# Bos taurus CP, Ceruloplasmin [A0A3Q1NJB1]

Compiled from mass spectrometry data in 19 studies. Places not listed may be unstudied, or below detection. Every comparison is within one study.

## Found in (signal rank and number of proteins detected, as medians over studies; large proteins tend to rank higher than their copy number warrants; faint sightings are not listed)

- vitreous humor — rank 110 of 1200 (1 study)
- blood plasma — rank 56 of 220 (2 studies, 39 to 74)
- testis — rank 300 of 4400 (1 study)
- milk (Bos mutus with Bos taurus) — rank 96 of 410 (1 study)
- anterior pituitary — rank 330 of 3800 (1 study)
- milk — rank 120 of 410 (2 studies, 83 to 150)
- kefir (microbial community with Bos taurus) — rank 160 of 390 (1 study)
- foodcrust — rank 130 of 230 (1 study)
- 4-6 cell embryo — rank 360 of 1600 (1 study)
- yogurt (microbial community with Bos taurus) — rank 250 of 580 (1 study)
- 8-12 cell embryo — rank 680 of 1600 (1 study)
- skeletal muscle — rank 580 of 940 (1 study)
- kidney — rank 1500 of 5200 (1 study)
- sperm — rank 1000 of 2500 (1 study)
- cumulus cells — rank 1100 of 2100 (1 study)
- arcuate nucleus — rank 1500 of 4300 (1 study)
- corpus luteum — rank 980 of 1700 (1 study)

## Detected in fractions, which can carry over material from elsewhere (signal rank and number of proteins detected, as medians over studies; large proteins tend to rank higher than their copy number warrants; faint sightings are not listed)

- vitreous humor, extracellular vesicles — rank 110 of 970 (1 study)
- ovarian medulla, decellularized extracellular matrix — rank 270 of 2200 (1 study)
- infant formula, extracellular vesicles — rank 130 of 480 (1 study)
- endometrium, decellularized extracellular matrix — rank 270 of 1900 (1 study)
- ovarian cortex, decellularized extracellular matrix — rank 380 of 1900 (1 study)
- oviduct, decellularized extracellular matrix — rank 540 of 2500 (1 study)
- uterine fluid, extracellular vesicles — rank 580 of 2100 (1 study)

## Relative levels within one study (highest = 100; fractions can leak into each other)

- ovarian medulla decellularized extracellular matrix 100, endometrium decellularized extracellular matrix 83, ovarian cortex decellularized extracellular matrix 45, oviduct decellularized extracellular matrix 41

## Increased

- TNFα/IL-6/sIL-6R cytokines vs untreated [culture medium of knee articular cartilage explants from 1-2-week-old calves]: quantified only in cytokines (n=3)
- injury plus cytokines vs untreated [culture medium of knee articular cartilage explants from 1-2-week-old calves]: quantified only in injury + cytokines (n=3)
- pregnancy month >7 vs month 1-2 [corpus luteum of German Fleckvieh dairy cows]: 2.1× (n=8)

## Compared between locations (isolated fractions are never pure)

- endometrium vs oviduct [Bos taurus decellularized extracellular matrix]: 2.1× higher (n=10)
- ovarian cortex vs ovarian medulla [Bos taurus decellularized extracellular matrix]: 1.9× lower (n=10)